# Bacillus subtilis aspB – Aspartate aminotransferase

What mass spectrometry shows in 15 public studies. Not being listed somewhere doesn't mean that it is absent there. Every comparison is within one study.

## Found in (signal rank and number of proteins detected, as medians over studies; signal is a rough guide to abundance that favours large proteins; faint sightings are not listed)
pellicle biofilm | no. 70 of 2500 (1 study)
cultured cells | no. 130 of 1600 (9 studies, middle half 120 to 250)
spores and germinating cells | no. 120 of 1500 (1 study)
spores | no. 260 of 1500 (2 studies, 240 to 270)

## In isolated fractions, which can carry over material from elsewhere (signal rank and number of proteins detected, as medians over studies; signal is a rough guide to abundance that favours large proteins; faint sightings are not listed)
cultured cells, soluble fraction | no. 110 of 1700 (1 study)
cultured cells, cytosol | no. 100 of 930 (2 studies, 82 to 120)

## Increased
60 min at 54 °C vs before heat shock, ymcA deletion [Bacillus subtilis cultures grown in LB medium at 37 °C]: 1.8-fold (n=3)

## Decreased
ymcA deletion vs wild type, late exponential phase [Bacillus subtilis 168 cells grown in LB]: 1.8-fold (n=4)
ymcA deletion vs (p)ppGpp0 parent, late exponential phase [Bacillus subtilis 168 cells grown in LB]: 1.7-fold (n=4)